PE 17:0_22:4

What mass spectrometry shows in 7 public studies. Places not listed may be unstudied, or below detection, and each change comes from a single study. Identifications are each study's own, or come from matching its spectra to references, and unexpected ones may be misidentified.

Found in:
  bone marrow-derived macrophages (Mus musculus); 2 studies
  MCF-7 cells (Homo sapiens); 1 study
  T-47D cells (Homo sapiens); 1 study
  A549 cells (Homo sapiens); 1 study
  dorsolateral prefrontal cortex (Homo sapiens); 1 study
  spleen (Myotis lucifugus); 1 study
  spleen (Myotis lucifugus with Pseudogymnoascus destructans); 1 study
  white adipose tissue (Myotis lucifugus); 1 study

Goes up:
  TLR7 ligand (48 h) vs untreated [bone marrow-derived macrophages from male C57BL/6J mice]: quantified only in TLR7 (n=4)
  TLR3 ligand (48 h) vs no ligand, both preloaded with acetylated LDL [bone marrow-derived macrophages from male C57BL/6J mice]: 1.9× (n=4)
  TLR2 ligand (24 h) vs untreated [bone marrow-derived macrophages differentiated in culture from C57BL/6J mice]: 1.8× (n=4)
  TLR3 ligand (24 h) vs untreated [bone marrow-derived macrophages differentiated in culture from C57BL/6J mice]: 1.9× (n=4)
  TLR4 ligand (24 h) vs untreated [bone marrow-derived macrophages differentiated in culture from C57BL/6J mice]: 2.2× (n=4)
  TLR7 ligand (24 h) vs untreated [bone marrow-derived macrophages differentiated in culture from C57BL/6J mice]: 2.1× (n=4); this study has 6 more such comparisons
  TLR2 ligand (48 h) vs untreated [bone marrow-derived macrophages from C57BL/6J mice]: 1.8× (n=4)
  TLR3 ligand (48 h) vs untreated [bone marrow-derived macrophages from C57BL/6J mice]: 1.9× (n=4)
  TLR4 ligand (48 h) vs untreated [bone marrow-derived macrophages from C57BL/6J mice]: 3× (n=4)
  TLR7 ligand (48 h) vs untreated [bone marrow-derived macrophages from C57BL/6J mice]: 2.2× (n=4); this study has 2 more such comparisons
  LPS plus IFNγ vs untreated [bone marrow-derived macrophages from mice]: 3.2× (n=4)
  palbociclib (200 nM, 7 days) vs DMSO [human T-47D breast cancer cells]: 1.8× (n=4)